Saccharomyces cerevisiae YDL129W Uncharacterized protein YDL129W

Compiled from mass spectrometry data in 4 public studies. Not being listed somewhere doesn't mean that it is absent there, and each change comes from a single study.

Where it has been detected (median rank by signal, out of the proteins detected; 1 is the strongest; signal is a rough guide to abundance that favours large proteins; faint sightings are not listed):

cultured cells: #3000 of 4500 (1 study)

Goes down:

oleate vs glucose as carbon source — whole cells of Saccharomyces cerevisiae strain BY4741 — 3.7x (n=4)

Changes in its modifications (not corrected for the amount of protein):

S185 phosphorylation (Q07555): starvation vs exponential growth — Saccharomyces cerevisiae BY4741 cells — 6.4x higher (n=2)
S208 phosphorylation (Q07555): rapamycin for 1 h vs untreated, in npr1 deletion cells — Saccharomyces cerevisiae cells grown in synthetic dextrose complete medium — 2.2x lower (n=3)
S231 phosphorylation (Q07555): rapamycin for 1 h vs untreated, in npr1 deletion cells — Saccharomyces cerevisiae cells grown in synthetic dextrose complete medium — 4.3x lower (n=3)
S267 phosphorylation (Q07555): nitrogen starvation vs exponential growth, wild type — Saccharomyces cerevisiae wild-type cells grown in synthetic dextrose complete medium — 16x lower (n=6)
S30 phosphorylation (Q07555): nitrogen starvation vs exponential growth, wild type — Saccharomyces cerevisiae wild-type cells grown in synthetic dextrose complete medium — 4.9x lower (n=6)
T15 phosphorylation (Q07555): nitrogen starvation vs exponential growth, wild type — Saccharomyces cerevisiae wild-type cells grown in synthetic dextrose complete medium — 4.9x lower (n=6)